# Arabidopsis thaliana GSTF4, Glutathione S-transferase F4 [Q84TK0]

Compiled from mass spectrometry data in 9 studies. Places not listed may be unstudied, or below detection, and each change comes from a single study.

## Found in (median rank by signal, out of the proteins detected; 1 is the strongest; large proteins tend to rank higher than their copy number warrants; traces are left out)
  root: rank 2700 of 6600 (5 studies, 1300 to 4000)
  whole plant: rank 5000 of 10000 (1 study)

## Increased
  carbon starvation vs control with carbon, in atg7 knockout [Arabidopsis thaliana plants]: 1.9x (n=4)

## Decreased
  ciaf1-1 mutant vs wild type Col-0 [leaves of mature rosette of Arabidopsis thaliana]: 1.5x (n=2)
  10 mM KNO3 vs 1 mM KNO3, in anac mutant [roots of 11-day-old Arabidopsis thaliana seedlings]: 1.5x (n=3)
  lon1-1 mutant vs wild type Col-0 [8-day-old dark-grown seedlings of Arabidopsis thaliana]: 1.7x (n=3)